HSD17B12 – Very-long-chain 3-oxoacyl-CoA reductase, Equus caballus

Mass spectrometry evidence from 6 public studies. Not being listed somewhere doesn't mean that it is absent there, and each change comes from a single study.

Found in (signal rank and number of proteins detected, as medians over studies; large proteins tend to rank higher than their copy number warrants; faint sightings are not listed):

- deep digital flexor tendon | no. 560 of 3900 (1 study)
- superficial digital flexor tendon | no. 610 of 4600 (1 study)
- common digital extensor tendon | no. 620 of 3800 (1 study)
- articular cartilage | no. 820 of 3000 (1 study)
- left atrium | no. 1400 of 3800 (2 studies, 1200 to 1500)
- endometrium | no. 1200 of 2000 (1 study)
- right ventricle | no. 1800 of 4600 (1 study)
- left ventricle | no. 1800 of 4500 (1 study)
- right atrium | no. 1700 of 3900 (2 studies, 1500 to 1900)
- myofibroblasts | no. 1900 of 3200 (1 study)